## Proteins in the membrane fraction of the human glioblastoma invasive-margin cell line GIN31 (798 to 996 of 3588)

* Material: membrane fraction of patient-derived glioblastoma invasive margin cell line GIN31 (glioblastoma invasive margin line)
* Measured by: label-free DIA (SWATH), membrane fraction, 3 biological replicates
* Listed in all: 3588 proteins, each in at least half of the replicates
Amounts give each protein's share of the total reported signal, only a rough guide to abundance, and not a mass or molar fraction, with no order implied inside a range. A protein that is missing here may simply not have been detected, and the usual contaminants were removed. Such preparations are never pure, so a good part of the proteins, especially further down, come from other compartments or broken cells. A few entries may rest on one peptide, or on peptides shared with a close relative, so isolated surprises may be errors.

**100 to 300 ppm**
ABCD3 (ATP-binding cassette sub-family D member 3): known location: peroxisome; ACP2 (Lysosomal acid phosphatase): known location: lysosome; ADAM9 (Disintegrin and metalloproteinase domain-containing protein 9): known location: cell membrane and secreted; AGK (Acylglycerol kinase, mitochondrial): known location: mitochondrion; AGPAT3 (1-acyl-sn-glycerol-3-phosphate acyltransferase gamma): known location: endoplasmic reticulum and nucleus; AIFM1 (Apoptosis-inducing factor 1, mitochondrial): known location: mitochondrion and cytoplasm; AK1 (Adenylate kinase isoenzyme 1): known location: cytoplasm; AK2 (Adenylate kinase 2, mitochondrial): known location: mitochondrion; AKR1A1 (Aldo-keto reductase family 1 member A1): known location: cytoplasm and cytosol; ALDH1B1 (Aldehyde dehydrogenase X, mitochondrial): known location: mitochondrion; ALDH4A1 (Delta-1-pyrroline-5-carboxylate dehydrogenase, mitochondrial): known location: mitochondrion; ALDH9A1 (4-trimethylaminobutyraldehyde dehydrogenase): known location: cytoplasm and cytosol; ALYREF (THO complex subunit 4): known location: nucleus and cytoplasm; ANO10 (Anoctamin-10): known location: cell membrane; APP (Amyloid-beta precursor protein): known location: cell membrane and membrane; ARL1 (ADP-ribosylation factor-like protein 1): known location: Golgi and membrane; ATP2B3 (Plasma membrane calcium-transporting ATPase 3): known location: cell membrane and presynaptic cell membrane.
ATP5F1D (ATP synthase F(1) complex subunit delta, mitochondrial): known location: mitochondrion; ATP5F1E/ATP5F1EP2 (ATP synthase F(1) complex subunit epsilon, mitochondrial): known location: mitochondrion; ATP5MK (ATP synthase F(0) complex subunit k, mitochondrial): known location: mitochondrion; ATP6AP1 (V-type proton ATPase subunit S1): known location: endoplasmic reticulum and cytoplasmic vesicle; ATP6V1A (V-type proton ATPase catalytic subunit A): known location: cytoplasm and cytosol; ATRAID (All-trans retinoic acid-induced differentiation factor): known location: nucleus and cell membrane; BPNT2 (Golgi-resident adenosine 3',5'-bisphosphate 3'-phosphatase): known location: Golgi; BZW1 (eIF5-mimic protein 2); CACYBP (Calcyclin-binding protein): known location: nucleus and cytoplasm; CAPNS1 (Calpain small subunit 1): known location: cytoplasm and cell membrane; CAPZA1 (F-actin-capping protein subunit alpha-1): known location: cytoplasm and cytoskeleton; CCT2 (T-complex protein 1 subunit beta): known location: cytoplasm; CCT7 (T-complex protein 1 subunit eta): known location: cytoplasm; CD276 (CD276 antigen): known location: membrane; CHCHD2 (Coiled-coil-helix-coiled-coil-helix domain-containing protein 2): known location: nucleus and mitochondrion; CHI3L1 (Chitinase-3-like protein 1): known location: secreted and extracellular space; CHMP2A (Charged multivesicular body protein 2a): known location: late endosome membrane and nucleus.
CISD2 (CDGSH iron-sulfur domain-containing protein 2): known location: endoplasmic reticulum and mitochondrion; CKAP5 (Cytoskeleton-associated protein 5): known location: cytoplasm and cytoskeleton; CLCN3 (H(+)/Cl(-) exchange transporter 3): known location: early endosome membrane and late endosome membrane; CLUH (Clustered mitochondria protein homolog): known location: cytoplasm and cytoplasmic granule; CNPY2 (Protein canopy homolog 2): known location: endoplasmic reticulum; COL12A1 (Collagen alpha-1(XII) chain): known location: secreted and extracellular space; CSRP1 (Cysteine and glycine-rich protein 1): known location: nucleus; CYP51A1 (Lanosterol 14-alpha demethylase): known location: endoplasmic reticulum and microsome membrane; DAD1 (Dolichyl-diphosphooligosaccharide--protein glycosyltransferase subunit DAD1): known location: endoplasmic reticulum; DARS1 (Aspartate--tRNA ligase, cytoplasmic): known location: cytoplasm and cytosol; DDAH1 (N(G),N(G)-dimethylarginine dimethylaminohydrolase 1); DDX17 (Probable ATP-dependent RNA helicase DDX17): known location: nucleus and nucleolus; DEK (Protein DEK): known location: nucleus; DHCR7 (7-dehydrocholesterol reductase): known location: endoplasmic reticulum; DHX9 (ATP-dependent RNA helicase A): known location: nucleus and nucleoplasm; DNAJB1 (DnaJ homolog subfamily B member 1): known location: cytoplasm and nucleus; DNAJB11 (DnaJ homolog subfamily B member 11): known location: endoplasmic reticulum.
DPM1 (Dolichol-phosphate mannosyltransferase subunit 1): known location: endoplasmic reticulum; DPYSL2 (Dihydropyrimidinase-related protein 2): known location: cytoplasm and cytosol; DYNC1I2 (Cytoplasmic dynein 1 intermediate chain 2): known location: cytoplasm and cytoskeleton; EDF1 (Endothelial differentiation-related factor 1): known location: cytoplasm and nucleus; EEF1B2 (Elongation factor 1-beta); EIF2A (Eukaryotic translation initiation factor 2A); EIF3C (Eukaryotic translation initiation factor 3 subunit C): known location: cytoplasm; EIF4G2 (Eukaryotic translation initiation factor 4 gamma 2); EIF4H (Eukaryotic translation initiation factor 4H): known location: cytoplasm and perinuclear region; EIF5 (Eukaryotic translation initiation factor 5): known location: cytoplasm; ELAVL1 (ELAV-like protein 1): known location: cytoplasm and nucleus; EMP3 (Epithelial membrane protein 3): known location: membrane; ENDOD1 (Endonuclease domain-containing 1 protein): known location: secreted; ENPP1 (Ectonucleotide pyrophosphatase/phosphodiesterase family member 1): known location: cell membrane and basolateral cell membrane; ERO1A (ERO1-like protein alpha): known location: endoplasmic reticulum and Golgi; EVA1A (Protein eva-1 homolog A): known location: endoplasmic reticulum and lysosome; FAM98B (Protein FAM98B): known location: nucleus and cytoplasm.
FARSB (Phenylalanine--tRNA ligase beta subunit): known location: cytoplasm; FDPS (Farnesyl pyrophosphate synthase): known location: cytoplasm; FKBP14 (Peptidyl-prolyl cis-trans isomerase FKBP14): known location: endoplasmic reticulum; FUBP3 (Far upstream element-binding protein 3): known location: nucleus; G6PD (Glucose-6-phosphate 1-dehydrogenase): known location: cytoplasm and cytosol; GAA (Lysosomal alpha-glucosidase): known location: lysosome; GARS1 (Glycine--tRNA ligase): known location: cytoplasm and cell projection; GBE1 (1,4-alpha-glucan-branching enzyme); GCLM (Glutamate--cysteine ligase regulatory subunit); GCN1 (Stalled ribosome sensor GCN1): known location: cytoplasm; GFM1 (Elongation factor G, mitochondrial): known location: mitochondrion; GGH (Gamma-glutamyl hydrolase): known location: secreted and extracellular space; GOLGB1 (Golgin subfamily B member 1): known location: Golgi; GPC6 (Glypican-6): known location: cell membrane and secreted; GPI (Glucose-6-phosphate isomerase): known location: cytoplasm and secreted; GSTO1 (Glutathione S-transferase omega-1): known location: cytoplasm and cytosol; GTF2I (General transcription factor II-I): known location: cytoplasm and nucleus.
H1-10 (Histone H1.10): known location: nucleus and chromosome; HIP1 (Huntingtin-interacting protein 1): known location: cytoplasm and nucleus; HLA-B (HLA class I histocompatibility antigen, B alpha chain): known location: cell membrane and endoplasmic reticulum; HSPA13 (Heat shock 70 kDa protein 13): known location: microsome and endoplasmic reticulum; HSPH1 (Heat shock protein 105 kDa): known location: cytoplasm; IARS2 (Isoleucine--tRNA ligase, mitochondrial): known location: mitochondrion; IFI16 (Gamma-interferon-inducible protein 16): known location: nucleus and cytoplasm; IGF2BP3 (Insulin-like growth factor 2 mRNA-binding protein 3): known location: nucleus and cytoplasm; IGFBP7 (Insulin-like growth factor-binding protein 7): known location: secreted; ILVBL (2-hydroxyacyl-CoA lyase 2): known location: endoplasmic reticulum; KRT7 (Keratin, type II cytoskeletal 7): known location: cytoplasm; KTN1 (Kinectin): known location: endoplasmic reticulum; LAMTOR3 (Ragulator complex protein LAMTOR3): known location: late endosome membrane; LIMA1 (LIM domain and actin-binding protein 1): known location: cytoplasm and cell junction; LMF2 (Lipase maturation factor 2): known location: endoplasmic reticulum; LOX (Protein-lysine 6-oxidase): known location: secreted and extracellular space; MACF1 (Microtubule-actin cross-linking factor 1, isoforms 1/2/3/4/5): known location: cytoplasm and cytoskeleton.
MANF (Mesencephalic astrocyte-derived neurotrophic factor): known location: secreted and endoplasmic reticulum; MAP1B (Microtubule-associated protein 1B): known location: cytoplasm and cytoskeleton; MAP1LC3B2/MAP1LC3B (Microtubule-associated protein 1 light chain 3 beta 2): known location: cytoplasmic vesicle and autophagosome membrane; MBNL2/MBNL1 (Muscleblind-like protein 2): known location: nucleus and cytoplasm; ME2 (NAD-dependent malic enzyme, mitochondrial): known location: mitochondrion; MICAL2 ([F-actin]-monooxygenase MICAL2): known location: nucleus and cytoplasm; MLEC (Malectin): known location: endoplasmic reticulum; MPDU1 (Mannose-P-dolichol utilization defect 1 protein): known location: membrane; MRPL15 (Large ribosomal subunit protein uL15m): known location: mitochondrion; MRPS5 (Small ribosomal subunit protein uS5m): known location: mitochondrion; MVP (Major vault protein): known location: cytoplasm and nucleus; NAMPT (Nicotinamide phosphoribosyltransferase): known location: nucleus and cytoplasm; NCAPG (Condensin complex subunit 3): known location: nucleus and cytoplasm; NDUFA13 (NADH dehydrogenase [ubiquinone] 1 alpha subcomplex subunit 13): known location: mitochondrion and nucleus; NDUFA4 (Cytochrome c oxidase subunit NDUFA4): known location: mitochondrion; NDUFS2 (NADH dehydrogenase [ubiquinone] iron-sulfur protein 2, mitochondrial): known location: mitochondrion; NECTIN2 (Nectin-2): known location: cell membrane.
NHERF2 (Na(+)/H(+) exchange regulatory cofactor NHE-RF2): known location: endomembrane system and nucleus; NIBAN2 (Protein Niban 2): known location: cytoplasm and cytosol; NNT (NAD(P) transhydrogenase, mitochondrial): known location: mitochondrion; NOMO1 (BOS complex subunit NOMO1): known location: endoplasmic reticulum; NRAS (GTPase NRas): known location: cell membrane and Golgi; NSFL1C (NSFL1 cofactor p47): known location: nucleus and Golgi; OLA1 (Obg-like ATPase 1): known location: cytoplasm and nucleus; OXCT1 (Succinyl-CoA:3-ketoacid coenzyme A transferase 1, mitochondrial): known location: mitochondrion; PAFAH1B1 (Platelet-activating factor acetylhydrolase IB subunit beta): known location: cytoplasm and cytoskeleton; PIGK (GPI-anchor transamidase): known location: endoplasmic reticulum; PIGS (GPI-anchor transamidase component PIGS): known location: endoplasmic reticulum; PIGU (GPI-anchor transamidase component PIGU): known location: endoplasmic reticulum; PLBD2 (Putative phospholipase B-like 2): known location: lysosome; PLD3 (5'-3' exonuclease PLD3): known location: endoplasmic reticulum and lysosome; PLGRKT (Plasminogen receptor (KT)): known location: cell membrane; PLIN3 (Perilipin-3): known location: lipid droplet and endosome membrane; PON2 (Serum paraoxonase/arylesterase 2): known location: membrane.
PPP2R1A (Serine/threonine-protein phosphatase 2A 65 kDa regulatory subunit A alpha isoform): known location: cytoplasm and nucleus; PRKACB (cAMP-dependent protein kinase catalytic subunit beta): known location: cytoplasm and cell membrane; PRKCA (Protein kinase C alpha type): known location: cytoplasm and cell membrane; PSMA1 (Proteasome subunit alpha type-1): known location: cytoplasm and nucleus; PSMC1 (26S proteasome regulatory subunit 4): known location: cytoplasm and nucleus; PSMC2 (26S proteasome regulatory subunit 7): known location: cytoplasm; RAB31 (Ras-related protein Rab-31): known location: Golgi and early endosome; RAB34 (Ras-related protein Rab-34): known location: cytoplasm and Golgi; RAB5A (Ras-related protein Rab-5A): known location: cell membrane and early endosome membrane; RAB9A (Ras-related protein Rab-9A): known location: cell membrane and endoplasmic reticulum; RBMX (RNA-binding motif protein, X chromosome): known location: nucleus; RCN3 (Reticulocalbin-3): known location: endoplasmic reticulum; RER1 (Protein RER1): known location: Golgi; ROMO1 (Reactive oxygen species modulator 1): known location: mitochondrion; RRAGC (Ras-related GTP-binding protein C): known location: cytoplasm and nucleus; SACS (Sacsin): known location: cytoplasm; SCD (Stearoyl-CoA desaturase): known location: endoplasmic reticulum.
SDHB (Succinate dehydrogenase [ubiquinone] iron-sulfur subunit, mitochondrial): known location: mitochondrion; SEC62 (Translocation protein SEC62): known location: endoplasmic reticulum; SEC63 (Translocation protein SEC63 homolog): known location: endoplasmic reticulum; SLC16A1 (Monocarboxylate transporter 1): known location: cell membrane and basolateral cell membrane; SLC25A20 (Mitochondrial carnitine/acylcarnitine carrier protein): known location: mitochondrion; SLC30A7 (Zinc transporter 7): known location: Golgi and cytoplasmic vesicle; SLC43A3 (Equilibrative nucleobase transporter 1): known location: basolateral cell membrane; SMS (Spermine synthase); SOD1 (Superoxide dismutase [Cu-Zn]): known location: cytoplasm and nucleus; SPCS2 (Signal peptidase complex subunit 2): known location: endoplasmic reticulum; SPTBN1 (Spectrin beta chain, non-erythrocytic 1): known location: cytoplasm and cytoskeleton; SQOR (Sulfide:quinone oxidoreductase, mitochondrial): known location: mitochondrion; SQSTM1 (Sequestosome-1): known location: cytoplasmic vesicle and autophagosome; SRI (Sorcin): known location: cytoplasm and sarcoplasmic reticulum membrane; SRPRB (Signal recognition particle receptor subunit beta): known location: endoplasmic reticulum; SRSF2 (Serine/arginine-rich splicing factor 2): known location: nucleus and nucleoplasm; SSR3 (Translocon-associated protein subunit gamma): known location: endoplasmic reticulum.
STAM2 (Signal transducing adapter molecule 2): known location: cytoplasm and early endosome membrane; STMN2 (Stathmin-2): known location: cytoplasm and perinuclear region; STXBP3 (Syntaxin-binding protein 3): known location: cytoplasm and cytosol; TICAM2 (TIR domain-containing adapter molecule 2): known location: cytoplasm and Golgi; TIMM23 (Mitochondrial import inner membrane translocase subunit Tim23): known location: mitochondrion; TMED2 (Transmembrane emp24 domain-containing protein 2): known location: cytoplasmic vesicle membrane and cytoplasmic vesicle; TMEM205 (Transmembrane protein 205): known location: membrane; TMEM30A (Cell cycle control protein 50A): known location: membrane and cell membrane; TMX2 (Thioredoxin-related transmembrane protein 2): known location: endoplasmic reticulum and mitochondrion; TOMM20 (Mitochondrial import receptor subunit TOM20 homolog): known location: mitochondrion; TOMM70 (Mitochondrial import receptor subunit TOM70): known location: mitochondrion; TOP1 (DNA topoisomerase 1): known location: nucleus and nucleolus; TPD52L2 (Tumor protein D54); TPP1 (Tripeptidyl-peptidase 1): known location: lysosome and melanosome; TRAM1 (Translocating chain-associated membrane protein 1): known location: endoplasmic reticulum; TSPAN4 (Tetraspanin-4): known location: cell membrane; TXLNA (Alpha-taxilin).
UAP1 (UDP-N-acetylhexosamine pyrophosphorylase): known location: cytoplasm and cytosol; UBAP2L (Ubiquitin-associated protein 2-like): known location: nucleus and chromosome; UBE2H (Ubiquitin-conjugating enzyme E2 H); UBE2L3 (Ubiquitin-conjugating enzyme E2 L3): known location: nucleus and cytoplasm; UBL5 (Ubiquitin-like protein 5): known location: cytoplasm and nucleus; UFL1 (E3 UFM1-protein ligase 1): known location: endoplasmic reticulum and cytoplasm; VAPB (Vesicle-associated membrane protein-associated protein B/C): known location: endoplasmic reticulum; VASP (Vasodilator-stimulated phosphoprotein): known location: cytoplasm and cytoskeleton; VPS26A (Vacuolar protein sorting-associated protein 26A): known location: cytoplasm and endosome membrane; YTHDF2 (YTH domain-containing family protein 2): known location: cytoplasm and cytosol; ZFPL1 (Zinc finger protein-like 1): known location: Golgi; ZYX (Zyxin): known location: cytoplasm and cytoskeleton.